cysH Adenosine 5'-phosphosulfate reductase in Pseudomonas aeruginosa

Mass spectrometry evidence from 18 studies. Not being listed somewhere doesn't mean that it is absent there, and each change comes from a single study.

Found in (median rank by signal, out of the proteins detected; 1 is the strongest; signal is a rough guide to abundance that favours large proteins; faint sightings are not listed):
• cultured cells (Pseudomonas aeruginosa with Pseudomonas phage phiKZ)	#1200 of 3000 (2 studies, 1100 to 1200)
• pellicle biofilm	#1000 of 1800 (1 study)
• cultured cells	#1400 of 2800 (15 studies, middle half 1200 to 1500)
• cultured cells (Pseudomonas aeruginosa with Pseudomonas phage WCHPA-P1)	#1900 of 3400 (1 study)
• intracellular in epithelial cells (Pseudomonas aeruginosa with Homo sapiens)	#2800 of 4200 (1 study)

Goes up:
• Pseudomonas aeruginosa cultured in LB medium to early stationary phase; oxaborole-resistant mutant 5 vs wild type: 2.4× (n=4)
• Pseudomonas aeruginosa cultured in LB medium to early stationary phase; oxaborole-resistant mutant 7 vs wild type: 2.4× (n=4)
• Pseudomonas aeruginosa cultured in LB medium to early stationary phase; oxaborole-resistant mutant 10 vs wild type: 2.2× (n=4)
• Pseudomonas aeruginosa cultured in LB medium to early stationary phase; oxaborole-resistant mutant 11 vs wild type: 1.5× (n=4)
• Pseudomonas aeruginosa UCBPP-PA14 cells in MOPS minimal medium; nutrient-replete growth vs 48 h nitrogen starvation: 1.5× (n=4)

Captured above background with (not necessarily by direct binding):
• pull-downs from Pseudomonas aeruginosa PAO1 lysate with immobilized DXPS-ABP 1 adducts; DXPS-ABP 1 adduct pull-down vs biotin control: 3.6× (n=3, technical repeats)